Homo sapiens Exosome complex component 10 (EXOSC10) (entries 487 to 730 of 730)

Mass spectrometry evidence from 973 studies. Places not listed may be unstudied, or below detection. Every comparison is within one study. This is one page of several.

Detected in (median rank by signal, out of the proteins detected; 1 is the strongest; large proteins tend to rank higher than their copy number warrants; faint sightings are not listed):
pancreatic stellate cells | rank 2300 of 4200 (1 study)
metastatic pancreatic ductal adenocarcinoma tumor | rank 3000 of 7000 (1 study)
lung endothelial cells | rank 3300 of 8500 (1 study)
LPS141 cells | rank 2900 of 6600 (1 study)
pancreatic tumor | rank 3200 of 8200 (2 studies, 2600 to 3900)
epidermal keratinocytes | rank 2100 of 3400 (2 studies, 1800 to 2400)
double-positive cells | rank 2700 of 5800 (1 study)
teratoma | rank 2100 of 3400 (1 study)
dermal fibroblasts | rank 2800 of 5900 (5 studies, 1800 to 3000)
regulatory T cells | rank 2000 of 3100 (1 study)
Caki-1 cells | rank 2100 of 3400 (1 study)
UPMM3 cells | rank 2100 of 3200 (1 study)
aortic endothelial cells | rank 2900 of 6100 (2 studies, 2400 to 3300)
IGROV1 cells | rank 2600 of 5200 (1 study)
ovarian tumor | rank 3100 of 7300 (3 studies, 2700 to 3700)
SK-N-SH cells (Homo sapiens with Japanese encephalitis virus) | rank 2100 of 3200 (1 study)
aortic smooth muscle cells | rank 2700 of 5300 (1 study)
conventional CD4+ T cells | rank 2000 of 3000 (1 study)
trophoblast stem cells | rank 2700 of 5200 (2 studies, 2000 to 3300)
kidney endothelial cells | rank 3400 of 8500 (1 study)
skin fibroblasts | rank 2400 of 4300 (4 studies, 1700 to 4700)
HFF-1 cells | rank 2700 of 5400 (3 studies, 2000 to 3600)
HEK293T cells (Homo sapiens with Severe acute respiratory syndrome coronavirus 2) | rank 2700 of 5200 (1 study)
glioblastoma stem cells | rank 2200 of 3400 (1 study)
colorectal tumor | rank 3800 of 10000 (1 study)
SK-N-SH cells (Homo sapiens with West Nile virus) | rank 2100 of 3200 (1 study)
kidney tubulointerstitium | rank 3100 of 6800 (1 study)
pancreatic islets | rank 2900 of 5800 (2 studies, 2700 to 3100)
SNU-387 cells | rank 3000 of 6300 (2 studies, 2300 to 3700)
jejunal enteroids | rank 3100 of 6700 (1 study)
cortical organoids | rank 2700 of 4900 (3 studies, 580 to 2800)
hepatic stellate cells | rank 3100 of 6400 (1 study)
pleura | rank 2900 of 5500 (1 study)
HCT-15 cells | rank 3000 of 5900 (2 studies, 1500 to 4400)
liver endothelial cells | rank 3600 of 8400 (1 study)
skeletal muscle fibers | rank 2200 of 3200 (1 study)
adrenal gland | rank 3300 of 6900 (2 studies, 2700 to 3800)
cardiac endothelial cells | rank 3600 of 8400 (1 study)
colon | rank 2600 of 4400 (4 studies, 2200 to 3100)
granulosa cells | rank 2800 of 5200 (2 studies, 2600 to 3100)
endothelial colony forming cells | rank 3600 of 8300 (1 study)
ACHN cells | rank 2300 of 3400 (1 study)
induced hepatocytes | rank 3000 of 5900 (1 study)
iPSC-derived cardioids | rank 2700 of 4600 (1 study)
NCI-H292 cells | rank 3100 of 6000 (1 study)
QH cells | rank 2400 of 3500 (1 study)
epidermis of skin equivalent | rank 2500 of 3700 (1 study)
hepatocytes | rank 2900 of 5100 (3 studies, 2200 to 3100)
iPSC-derived retinal pigment epithelium | rank 3600 of 7600 (1 study)
LX-2 cells | rank 3500 of 7300 (2 studies, 2600 to 4400)
intestinal epithelial cell monolayers | rank 3100 of 5500 (1 study)
blood outgrowth endothelial cells | rank 3800 of 8300 (1 study)
nasal epithelium ALI culture | rank 2700 of 4300 (1 study)
coronary artery endothelial cells | rank 2900 of 4800 (2 studies, 2700 to 3000)
transplanted colon organoids | rank 2900 of 4700 (1 study)
prostate cancer organoids | rank 3500 of 7100 (1 study)
coronary artery smooth muscle cells | rank 2700 of 4000 (1 study)
lung adenocarcinoma cells | rank 3600 of 7100 (2 studies, 1900 to 5200)
colorectal adenoma | rank 3100 of 5200 (2 studies, 2900 to 3300)
tonsil | rank 3000 of 5000 (1 study)
limbal epithelial stem cells | rank 2700 of 4100 (1 study)
liver | rank 3300 of 5800 (4 studies, 2600 to 4100)
nasal epithelium ALI culture (Homo sapiens with Severe acute respiratory syndrome coronavirus 2) | rank 2800 of 4300 (1 study)
MDA-MB-415 cells | rank 2700 of 4000 (1 study)
nasal mucosa | rank 2700 of 4000 (1 study)
vertebra bone marrow | rank 3200 of 5400 (1 study)
intermediate monocytes | rank 2800 of 4100 (1 study)
bronchial epithelial cells (Homo sapiens with Severe acute respiratory syndrome coronavirus 2) | rank 3200 of 5400 (1 study)
liver metastasis | rank 3700 of 7000 (1 study)
bronchial epithelial cells (Homo sapiens with Severe acute respiratory syndrome-related coronavirus) | rank 3300 of 5400 (1 study)
MUTZ-3 cells | rank 2900 of 4200 (1 study)
skin | rank 3300 of 5200 (3 studies)
2-cell embryo | rank 3600 of 6100 (1 study)
gingival fibroblasts (Homo sapiens with Human alphaherpesvirus 1) | rank 3400 of 5200 (1 study)
KURAMOCHI cells | rank 3400 of 5100 (1 study)
OVSAHO cells | rank 3400 of 5000 (1 study)
skin organoid epidermis | rank 4000 of 7100 (1 study)
lung tumor | rank 3700 of 5800 (2 studies, 3000 to 4400)
microglia | rank 4100 of 7200 (1 study)
vertebra | rank 3800 of 5700 (1 study)
colon goblet cells | rank 4100 of 6800 (1 study)
jejunal enterocytes | rank 3900 of 6200 (1 study)
craniopharyngioma | rank 3600 of 5300 (1 study)
pelvis | rank 3700 of 5400 (1 study)
telencephalic organoids | rank 3900 of 5900 (1 study)
liver spheroids | rank 4100 of 5900 (1 study)
bone marrow mesenchymal stromal cells | rank 4100 of 5800 (1 study)
kidney cortex | rank 4300 of 6200 (1 study)
prefrontal cortex | rank 5500 of 8500 (1 study)

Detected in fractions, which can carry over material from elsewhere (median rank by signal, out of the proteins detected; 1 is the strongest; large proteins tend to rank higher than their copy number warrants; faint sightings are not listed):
HEK293T cells, FUS droplets | rank 54 of 2400 (1 study)
HCT116 cells, nucleoli | rank 55 of 970 (1 study)
RPE1 cells, chromatin | rank 160 of 4600 (1 study)
fibroblasts, nucleus (Homo sapiens with Murine respirovirus) | rank 220 of 6600 (1 study)
fibroblasts, nucleus | rank 230 of 6600 (1 study)
Huh7 cells, nucleus | rank 210 of 4200 (1 study)
HAP1 cells, nucleus | rank 180 of 2400 (1 study)
HEK293 cells, chromatin | rank 260 of 4500 (1 study)
T128 cells, cell surface | rank 290 of 2800 (1 study)
KBM-7 cells, chromatin | rank 380 of 3200 (1 study)
coronary artery endothelial cells, nucleus | rank 240 of 1200 (1 study)
HEK293 cells, Sarkosyl-soluble fraction | rank 450 of 3300 (1 study)
U2OS cells, nucleus | rank 450 of 3100 (1 study)
Jurkat cells, nucleus | rank 370 of 1900 (1 study)
H1299 cells, nuclear inclusions | rank 550 of 3300 (1 study)
K562 cells, NP-40-soluble fraction | rank 720 of 5400 (1 study)
BEAS-2B cells, nucleus | rank 620 of 3600 (1 study)
PC-3 cells, extracellular vesicles | rank 620 of 3600 (1 study)
LNCaP cells, extracellular vesicles | rank 660 of 3800 (1 study)
Huh7 cells, cytoplasm | rank 800 of 5700 (1 study)
PNT2 cells, membranes | rank 590 of 3000 (1 study)
HEK293 cells, nucleoplasm | rank 660 of 3700 (2 studies, 600 to 710)
U2OS cells, chromatin | rank 660 of 3600 (2 studies, 640 to 680)
foreskin fibroblasts, nucleus | rank 740 of 4500 (1 study)
HCT116 cells, nucleus | rank 630 of 3100 (4 studies, 140 to 1300)
PC-3 cells, membranes | rank 870 of 4600 (1 study)
AMO-1 cells, cell surface | rank 760 of 3400 (1 study)
HEK293F cells, nucleus | rank 950 of 5100 (1 study)
HEK293T cells, microsomes | rank 1100 of 6400 (1 study)
HEK293T cells, REEP5-positive ER membrane vesicles | rank 960 of 3700 (1 study)
SU-DHL-5 cells, chromatin | rank 1000 of 3400 (1 study)
naive pluripotent stem cells, chromatin | rank 1300 of 5600 (1 study)
fibroblasts, organelles | rank 1500 of 6700 (1 study)
kidney organoids, cellular fraction | rank 1200 of 4100 (1 study)
rhabdomyosarcoma cells, membranes | rank 1300 of 4500 (1 study)
iPSC-derived cardiac fibroblast matrix, decellularized extracellular matrix | rank 1500 of 5700 (1 study)
fibroblasts, cytosol | rank 1600 of 6100 (1 study)
fibroblasts, cytosol (Homo sapiens with Murine respirovirus) | rank 1600 of 5900 (1 study)
fibroblasts, organelles (Homo sapiens with Murine respirovirus) | rank 1700 of 6700 (1 study)
IMR-90 cells, insoluble fraction | rank 1900 of 7300 (1 study)
engineered vascular tissue, ECM-enriched extract (guanidine) | rank 2000 of 7800 (1 study)

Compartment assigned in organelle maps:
nucleus | U2OS cells, NCI-H1568 cells, NCI-H1975 cells, NCI-H2009 cells, NCI-H727 cells, Flp-In 293 cells, THP-1 cells, CFBE41o- cells
high-density nucleosol, including ribosome | HCC827 cells, MCF7 cells, NCI-H322 cells, U251 cells

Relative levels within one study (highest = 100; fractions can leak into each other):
embryoid bodies 100, induced pluripotent stem cells 89, foreskin fibroblasts 56
OCI-AML2 cells 100, OCI-AML5 cells 97, SKM-1 cells 97, Kasumi-1 cells 91, down to ME-1 cells 44
KYSE-270 cells 100, SU.86.86 cells 81, TT cells 29, COR-L24 cells 16
2102Ep cells 100, embryonic stem cells 98
induced pluripotent stem cells 100, iPSC-derived endothelial cells 32, HUVEC 22
HuH-1 cells 100, HepG2 cells 91, HLE cells 75, HLF cells 75, down to SNU-387 cells 24
HuH-1 cells 100, HepG2 cells 90, HLE cells 75, HLF cells 74, down to SNU-387 cells 23
A2780 cells 100, ES-2 cells 88, IGROV1 cells 77, JHOC-5 cells 74, down to NIH:OVCAR-3 cells 33

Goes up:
colon tissue from colorectal cancer patients | colorectal cancer tumor vs adjacent normal tissue | 1.9× (n=45)
crude chromatin fraction of human HEK293 cells | heat shock vs control | 2.4× (n=3)
crude chromatin fraction of human HEK293 cells | heat shock followed by recovery vs control | 1.9× (n=3)
human HFF-1 foreskin fibroblasts | HCMV infection (72 h) vs mock, in wild-type cells | 1.5× (n=4)
human induced pluripotent stem cells 201B7 vs human dermal fibroblasts HDF1388 in culture | iPSC 201B7 vs parental dermal fibroblasts | 3.1× (n=3)
human Ff-I01 iPSCs differentiated into hepatocyte-like cells in 2D culture | day 7 of differentiation vs day 0 iPSCs | 1.4× (n=3)
human K029A melanoma cells | chronic BRAF-inhibitor resistant vs parental, both DMSO-treated | 1.6× (n=3)
liver tissue from patients with hepatocellular carcinoma | hepatocellular carcinoma tumor vs adjacent non-tumor tissue | 3.3× (n=124)
human MDA-MB-231 breast cancer cells vs human MCF-10A breast epithelial cells | MDA-MB-231 triple-negative breast cancer cells vs non-tumorigenic MCF-10A cells | 1.8× (n=9)
human induced pluripotent stem cell-derived retinal pigment epithelium monolayers | 48 h after enzymatic dissociation vs undissociated monolayer | 1.4× (n=3)
in vitro stimulated primary human T cells | chronic vs acute stimulation at day 6 | 1.5× (n=3)
in vitro stimulated primary human T cells | chronic vs acute stimulation at day 8 | 1.7× (n=3)

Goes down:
human 1BR3-hTERT immortalized fibroblasts | 6 Gy irradiation (48 h) vs untreated, in PBRM1 knockout cells | 1.3× (n=2)
human 22Rv1 prostate cancer cells vs human RWPE-1 benign prostate epithelial cells | 22Rv1 prostate cancer cells vs benign RWPE-1 cells, both in MEM | 1.6× (n=3)
human A549 lung carcinoma cells | 4 Gy ionizing radiation vs unirradiated, both control siRNA | 1.6× (n=3)
human ASC/TERT1 adipose-derived mesenchymal stem cells carrying an empty vector | osteogenic induction for 14 days vs growth medium (day 0), mock control cells | 1.6× (n=3)
human BxPC-3 pancreatic ductal adenocarcinoma cells | RS-35d (20 µM, 24 h) vs DMSO vehicle | 1.7× (n=3)
human cerebral organoids derived from stem cells | day 25 vs day 0 of differentiation | 1.3× (n=4)
human cerebral organoids derived from stem cells | day 43 vs day 0 of differentiation | 1.4× (n=4)
human cerebral organoids derived from stem cells | day 70 vs day 0 of differentiation | 1.8× (n=4)
human cerebral organoids derived from stem cells | day 120 vs day 0 of differentiation | 2× (n=4)
10-week cortical organoids differentiated from human induced pluripotent stem cells vs human induced pluripotent stem cells (UCLiOO017-A-1 line) | cortical organoids (IDMA medium) vs undifferentiated iPSCs | 6.2× (n=3)
10-week cortical organoids differentiated from human induced pluripotent stem cells vs human induced pluripotent stem cells (UCLiOO017-A-1 line) | cortical organoids (BrainPhys medium) vs undifferentiated iPSCs | 13× (n=3)
human DU145 prostate cancer cells | menadione vs untreated | 1.5× (n=4)
human gingival fibroblasts cultured in vitro | HSV-1 infection 36 h vs 0 h | 1.6× (n=3)
human gingival fibroblasts cultured in vitro | HSV-1 infection 48 h vs 0 h | 1.9× (n=3)
human gingival fibroblasts cultured in vitro | HSV-1 infection 72 h vs 0 h | 1.6× (n=3)
human HCT116 colorectal cancer cells | CSC-enriched spheroids in serum-free 3D culture vs adherent parental cells in serum-containing medium | 2.1× (n=3)
human HEK293T cells | cysteine-free medium vs complete medium (24 h) | 1.8× (n=4)
CD34-positive hematopoietic stem cells from mobilized peripheral blood of healthy donors, expanded in vitro | 14 days on 3D PDMS scaffolds vs day 0 | 1.6× (n=4)
human embryonic stem cell-derived skeletal muscle myotubes (GENEA016 line) differentiated in culture | testosterone, follistatin and myokine cocktail combined vs untreated | 1.6× (n=3)
human embryonic stem cell-derived skeletal muscle myotubes (GENEA016 line) differentiated in culture | follistatin vs untreated | 1.6× (n=3)
human HL-60 acute myeloid leukemia cells | venetoclax-azacitidine resistant subline vs parental | 1.5× (n=4)
human HT-1080 fibrosarcoma cells | miR-940 overexpression vs control pre-miR transfection | 1.8× (n=4)
human hTERT RPE-1 retinal pigment epithelial cells | ionizing radiation-induced senescence vs proliferating cells | 2.9× (n=4)
human imBMEP-A immortalized bone marrow erythroid progenitor cells | day 7 vs day 0 of differentiation | 3.9× (n=8)
proliferative early-passage human IMR90 lung fibroblasts | Inflachromene (5 days) vs untreated | 2× (n=3)
proliferative early-passage human IMR90 lung fibroblasts | serum starvation (0.01% FBS, 1 day) vs complete medium | 1.6× (n=3)
induced hepatocytes differentiated from human iPSCs in culture vs human induced pluripotent stem cells | induced hepatocytes vs iPSCs, both control | 1.9× (n=5)
human hiPSC-derived Ngn2-induced neurons vs human hiPSCs | Ngn2-induced neurons (18 days) vs hiPSCs | 2.6× (n=2)
H9 human embryonic stem cells differentiating into induced neurons by NGN2 induction | day 8 vs day 0 of neuronal differentiation | 1.6× (n=2)
H9 human embryonic stem cells differentiating into induced neurons by NGN2 induction | day 10 vs day 0 of neuronal differentiation | 1.7× (n=2)
H9 human embryonic stem cells differentiating into induced neurons by NGN2 induction | day 12 vs day 0 of neuronal differentiation | 1.3× (n=2)
human iPSC-derived NGN2-induced glial-free excitatory neurons (igNeurons) differentiated from iPSCs | 9 days of differentiation vs undifferentiated iPSCs | 2.9× (n=3)
human iPSC-derived cells carrying doxycycline-inducible NGN2, cultured feeder-free | day 7 of neuronal induction vs undifferentiated iPSCs | 2.2× (n=3)
human iPSC-derived cells carrying doxycycline-inducible NGN2, cultured feeder-free | day 14 of neuronal induction vs undifferentiated iPSCs | 2.3× (n=3)
human iPSC-derived cardiomyocytes | day 60 vs day 5 of maturation, wild type | 2.7× (n=3)
human iPSC-derived endothelial cells vs human induced pluripotent stem cells | iPSC-derived endothelial cells (day 21) vs undifferentiated iPSCs | 2.8× (n=3)
human induced pluripotent stem cells differentiated into keratinocytes in culture | day 17 of differentiation vs day 0 | 2.1× (n=5)
human KOLF2.1J iPSCs differentiated into neurons in culture | day 10 of neuronal differentiation vs undifferentiated iPSCs | 2.4× (n=5)
human KOLF2.1J iPSCs differentiated into neurons in culture | day 14 of neuronal differentiation vs undifferentiated iPSCs | 2.9× (n=5)
human KOLF2.1J iPSCs differentiated into neurons in culture | day 21 of neuronal differentiation vs undifferentiated iPSCs | 3.5× (n=5)
human KOLF2.1J iPSCs differentiated into neurons in culture | day 28 of neuronal differentiation vs undifferentiated iPSCs | 4.1× (n=5)
human Ff-I01 iPSCs differentiated into hepatocyte-like cells in 2D culture | day 13 of differentiation vs day 0 iPSCs | 1.3× (n=3)
human Ff-I01 iPSCs differentiated into hepatocyte-like cells in 2D culture | day 17 of differentiation vs day 0 iPSCs | 1.4× (n=2)
human Ff-I01 iPSCs differentiated into hepatocyte-like cells in 2D culture | day 21 of differentiation vs day 0 iPSCs | 1.7× (n=3)
human jejunal enteroids derived from adult stem cells | apical-out suspension culture vs Matrigel culture, both in differentiation medium for 6 days | 2.6× (n=4)
NP-40-soluble proteins of human K562 cells | heat shock (0 h recovery) vs mock shock | 2.4× (n=3)
NP-40-soluble proteins of human K562 cells | heat shock (1 h recovery) vs mock shock | 1.9× (n=3)
NP-40-soluble proteins of human K562 cells | heat shock (2 h recovery) vs mock shock | 1.9× (n=3)
NP-40-soluble proteins of human K562 cells | heat shock (3 h recovery) vs mock shock | 1.9× (n=3)
immortalized human KM155C25 skeletal muscle satellite cells | differentiation day 3 (72 h) vs proliferating myoblasts (day -1) | 1.3× (n=3)
immortalized human KM155C25 skeletal muscle satellite cells | differentiation day 4 (96 h) vs proliferating myoblasts (day -1) | 1.4× (n=3)
human LNCaP prostate cancer cells vs human RWPE-1 benign prostate epithelial cells | LNCaP prostate cancer cells vs benign RWPE-1 cells, both in MEM | 2.2× (n=3)
human LNCaP cells grown in charcoal-stripped serum medium | 10 nM R1881 vs ethanol vehicle | 1.8× (n=3)
human LUHMES cells differentiated towards neurons in culture | day 15 of differentiation vs day 0, wild type | 2.6× (n=3)
human MDA-MB-231 breast cancer cells | palbociclib (7 days) vs DMSO, in serum-containing medium | 2.4× (n=2)
human MDA-MB-231 breast cancer cells | palbociclib (7 days) vs DMSO, serum-free medium for the last 24 h | 2.2× (n=3)
extracellular vesicles secreted by human MOLM-14 acute myeloid leukemia cells | 100 nM crenolanib vs DMSO control | 1.3× (n=3)
human PANC-1 pancreatic cancer cells | RMC-7977 (168 h) vs DMSO | 1.6× (n=3)
pancreatic cells differentiated in vitro from human embryonic stem cell line HUES8 | day 59 duct-like organoids vs day 13 pancreatic progenitors | 1.3× (n=3)
human PaTu-8902 pancreatic cancer cells | 5 uM brequinar (7 days) vs DMSO | 1.3× (n=3)
human PC3 prostate cancer cells vs human RWPE-1 benign prostate epithelial cells | PC3 prostate cancer cells vs benign RWPE-1 cells, both in MEM | 2.3× (n=3)
human ReNcell neural stem cells differentiated into neurons | day 3 vs day 0 of neuronal induction, 2D culture | 1.7× (n=2)
human ReNcell neural stem cells differentiated into neurons | day 8 vs day 0 of neuronal induction, 2D culture | 2.7× (n=2)
human ReNcell neural stem cells differentiated into neurons | day 18 vs day 0 of neuronal induction, 2D culture | 2.7× (n=2)
human ReNcell neural stem cells differentiated into neurons | day 3 vs day 0 of neuronal induction, 3D culture | 1.8× (n=2); this study has 2 more such comparisons
human RPE1 cells arrested in G1 with palbociclib | palbociclib 6 days vs 2 days | 1.4× (n=3)
human SH-SY5Y neuroblastoma cells | FT671 vs DMSO, undifferentiated | 1.5× (n=3)
human SH-SY5Y neuroblastoma cells | differentiation for 10 days vs undifferentiated, wild type | 1.7× (n=3)
human WI-38 fibroblast cells | aging vs control | 2.5×

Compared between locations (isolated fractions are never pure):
Homo sapiens | embryonal carcinoma cells vs foreskin fibroblasts | quantified only in EC cells (n=3)
Homo sapiens CD4+ T cells | nucleus vs cytosol, resting cells | 2.7× higher (n=3)
Homo sapiens cultured cells | nucleus vs cytoplasm in mock-infected cells | 32× higher (n=4)
Homo sapiens | embryonic stem cells vs foreskin fibroblasts | quantified only in hESCs (n=3)
Homo sapiens | fibroblasts vs iPSCs | 1.6× lower (n=3)
Homo sapiens | foreskin fibroblasts vs H9 embryonic stem cells | 1.3× lower (n=3)
Homo sapiens foreskin fibroblasts | nuclear vs cytoplasmic fraction, mock-infected | 31× higher (n=3)
Homo sapiens HEK293F cells | nuclear fraction vs cytoplasmic fraction | 5.3× higher (n=4)
Homo sapiens | HUVECs vs iPSCs | 3.7× lower (n=3)
extracellular vesicles from conditioned medium of human Jurkat cells | 30,000 g pellet vs 10,000 g pellet | 1.8× lower (n=3)
extracellular vesicles from conditioned medium of human Jurkat cells | 100,000 g pellet vs 10,000 g pellet | 1.7× lower (n=3)
sorted cells of the IDH1-mutant astrocytoma-derived line LGG275 after growth factor withdrawal | CD44-negative GLAST-negative oligodendrocyte-like cells vs CD44-positive GLAST-positive astrocyte-like cells | 2× higher (n=3)
human neural stem cells | nucleus vs whole cell input | 1.6× higher (n=4)
Homo sapiens | RKO cells vs iPSCs | 1.5× higher (n=3)

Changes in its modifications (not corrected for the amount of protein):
K408 acetylation (Q01780): human HAP1 cells | HDAC3 knockout with catalytically inactive HDAC3 vs wild type | 1.4× lower (n=3)
K591 acetylation (Q01780): human JJN3 multiple myeloma cells | KANSL2 knockout vs wild type | 1.4× lower (n=4)
K865 acetylation (Q01780): human JJN3 multiple myeloma cells | KANSL2 knockout vs wild type | 1.4× lower (n=4)
S785 phosphorylation (Q01780): human PANC-1 pancreatic carcinoma cells | vvDD-IL2 vaccinia virus infection vs mock | 1.8× higher (n=4)
T846 phosphorylation (Q01780): human BL-2 Burkitt lymphoma cells | 30 min anti-IgM stimulation vs unstimulated, both with DMSO solvent | 2× lower (n=2)
T846 phosphorylation (Q01780): human pluripotent stem cells differentiating into cerebral organoids | 4 days vs 0 min of differentiation | 1.5× lower (n=4)
T846 phosphorylation (Q01780): human pluripotent stem cells differentiating into cerebral organoids | 8 days vs 0 min of differentiation | 2.1× lower (n=4)
Y718 phosphotyrosine (Q01780): human TMD8 lymphoma cells expressing BTK | pirtobrutinib vs DMSO in BTK L528W cells | 1.4× lower (n=3)
Y818 phosphotyrosine (Q01780): human TMD8 lymphoma cells expressing BTK | pirtobrutinib vs DMSO in wild-type BTK cells | 1.3× lower (n=2)